PC O-42:5

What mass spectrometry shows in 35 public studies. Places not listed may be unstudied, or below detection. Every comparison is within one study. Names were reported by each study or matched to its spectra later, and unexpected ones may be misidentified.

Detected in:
  blood serum (Homo sapiens): 5 studies
  liver (Mus musculus): 4 studies
  blood plasma (Homo sapiens): 3 studies
  blood plasma (Mus musculus): 3 studies
  blood serum (Rattus norvegicus): 2 studies
  blood plasma (Rattus norvegicus): 2 studies
  blood serum (Bos taurus): 1 study
  HEK293 cells (Homo sapiens): 1 study
  BT-549 cells (Homo sapiens): 1 study
  22Rv1 cells (Homo sapiens): 1 study
  induced pluripotent stem cells (Homo sapiens): 1 study
  pluripotent stem cells (Homo sapiens): 1 study
  definitive endoderm (Homo sapiens): 1 study
  anterior foregut endoderm (Homo sapiens): 1 study
  lung progenitor cells (Homo sapiens): 1 study
  hepatocytes (Homo sapiens): 1 study
  superior frontal grey matter (Homo sapiens): 1 study
  superior frontal white matter (Homo sapiens): 1 study
  superior parietal grey matter (Homo sapiens): 1 study
  superior parietal white matter (Homo sapiens): 1 study
  A375 cells (Homo sapiens): 1 study
  MIA PaCa-2 cells (Homo sapiens): 1 study
  blood (Homo sapiens): 1 study
  HT-1080 cells (Homo sapiens): 1 study
  small intestine (Mus musculus): 1 study
  testis (Mus musculus): 1 study
  blood serum (Mus musculus): 1 study
  entorhinal cortex (Mus musculus): 1 study
  primary visual cortex (Mus musculus): 1 study
  cortical neurons (Mus musculus): 1 study
  lung (Mus musculus): 1 study
  heart ventricle (Mus musculus): 1 study
  mPDAC1 cells (Mus musculus): 1 study
  pancreatic cancer cells (Mus musculus): 1 study
  brain (Mus musculus): 1 study
  blood serum (Oncorhynchus mykiss): 1 study

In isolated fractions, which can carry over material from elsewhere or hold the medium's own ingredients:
  endometrial mesenchymal stem cells, culture medium (Homo sapiens): 1 study
  blood plasma, HDL (Homo sapiens): 1 study

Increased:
  blood plasma of 26-week-old female mice | alkylglycerol diet vs standard chow, in dilated cardiomyopathy | 1.6× (n=7)
  ventricles of 26-week-old male mice | alkylglycerol diet vs standard chow, in dilated cardiomyopathy | 2.6× (n=8)
  ventricles of 26-week-old male mice | alkylglycerol diet vs standard chow, in non-transgenic mice | 1.9× (n=7)

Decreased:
  blood plasma of adult male FVB/NJ mice | streptozotocin-induced diabetes (16 weeks) vs non-diabetic vehicle | 1.5× (n=6)
  KrasG12D; Trp53-null mouse pancreatic ductal adenocarcinoma cells (mPDAC1) cultured in RPMI-1640 | lipid-depleted vs lipid-replete serum, in RPMI | 2.6× (n=3)
  KrasG12D; Trp53-null mouse pancreatic ductal adenocarcinoma cells (mPDAC1) cultured in TIFM | lipid-depleted vs lipid-replete serum, in TIFM | 2.7× (n=3)
  KrasG12D; Trp53-null mouse pancreatic ductal adenocarcinoma cells (mPDAC1) cultured in TIFM supplemented with 1.149 mM arginine | lipid-depleted vs lipid-replete serum, in TIFM + arginine | 3× (n=3)
  small intestine of 8-10 week old male C57BL/6J mice | Fads2 knockout vs wild type | 3.4× (n=3)
  ventricles of approximately 20-week-old female FVB/N mice | caPI3K transgene (homozygous) vs non-transgenic, females | 1.6× (n=12)